## PC O-16:1_17:0

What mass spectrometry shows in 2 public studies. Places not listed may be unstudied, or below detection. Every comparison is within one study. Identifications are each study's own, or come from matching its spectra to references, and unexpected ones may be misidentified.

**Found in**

  bone marrow-derived macrophages (Mus musculus); 1 study
  cultured cells (Mycoplasma mycoides); 1 study

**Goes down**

  bone marrow-derived macrophages from mice; LPS plus IFNγ vs untreated: 1.7x (n=4)
  bone marrow-derived macrophages from mice; hippuric acid pre-treatment vs none, both stimulated with LPS plus IFNγ: 2.9x (n=4)